# NADH dehydrogenase [ubiquinone] 1 subunit C2 (ndufc2) in Danio rerio

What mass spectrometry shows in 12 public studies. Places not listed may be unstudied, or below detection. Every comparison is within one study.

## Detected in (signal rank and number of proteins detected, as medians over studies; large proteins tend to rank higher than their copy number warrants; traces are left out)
* atrium	#380 of 5300 (1 study)
* ventricle	#450 of 5000 (1 study)
* larval trunk	#660 of 5700 (1 study)
* liver	#970 of 5200 (1 study)
* embryo	#1300 of 7700 (1 study)
* heart atrium	#440 of 830 (1 study)
* eye	#850 of 2700 (1 study)
* medulla oblongata	#400 of 580 (1 study)
* larva	#1700 of 3700 (2 studies, 890 to 2400)
* sperm	#2000 of 4700 (1 study)
* PAC2 cells	#3800 of 6400 (1 study)

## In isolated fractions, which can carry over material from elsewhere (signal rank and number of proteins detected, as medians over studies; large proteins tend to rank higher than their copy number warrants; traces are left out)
* skeletal muscle, mitochondria	#260 of 1100 (1 study)

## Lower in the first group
* bbs1 knockout vs wild type — whole eyes of adult zebrafish — 2.1-fold (n=4)